**CG4972-RA (Nicalin), Drosophila melanogaster [Q9VKZ7]**

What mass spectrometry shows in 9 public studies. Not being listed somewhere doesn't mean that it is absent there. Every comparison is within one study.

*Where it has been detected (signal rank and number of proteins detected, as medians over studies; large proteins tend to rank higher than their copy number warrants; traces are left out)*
- S2R+ cells  no. 720 of 4200 (1 study)
- embryo  no. 570 of 1600 (1 study)
- midgut  no. 910 of 1900 (2 studies, 710 to 1100)
- head  no. 1500 of 5300 (1 study)
- testis  no. 1900 of 5700 (1 study)

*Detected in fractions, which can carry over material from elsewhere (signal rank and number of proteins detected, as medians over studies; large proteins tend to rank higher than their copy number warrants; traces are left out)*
- L2-4 cells, soluble nuclear extract  no. 550 of 3800 (1 study)
- L2-4 cells, membranes  no. 630 of 3900 (1 study)
- L2-4 cells, final pellet  no. 680 of 3300 (1 study)
- embryo, nucleus  no. 750 of 3600 (1 study)
- L2-4 cells, chromatin  no. 900 of 3400 (1 study)

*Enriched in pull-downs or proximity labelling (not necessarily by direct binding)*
- NeutrAvidin pull-downs of biotinylated proteins from fat body of Drosophila melanogaster larvae 6 h after wing imaginal disc ablation; Golgi Mgat2-TurboID vs cytosolic V5-TurboID labeling: 14x (n=3)
- NeutrAvidin pull-downs of biotinylated proteins from fat body of Drosophila melanogaster larvae 6 h after wing imaginal disc ablation; ER BirA*G3-ER vs cytosolic V5-TurboID labeling: 15x (n=3)
- NeutrAvidin pull-downs of biotinylated proteins from fat body of Drosophila melanogaster larvae 6 h after wing imaginal disc ablation; Golgi Mgat2-TurboID vs lacZ without TurboID: 9x (n=3)
- NeutrAvidin pull-downs of biotinylated proteins from fat body of Drosophila melanogaster larvae 0 h after wing imaginal disc ablation; Golgi Mgat2-TurboID vs cytosolic V5-TurboID labeling: 21x (n=3); this study has 4 more such comparisons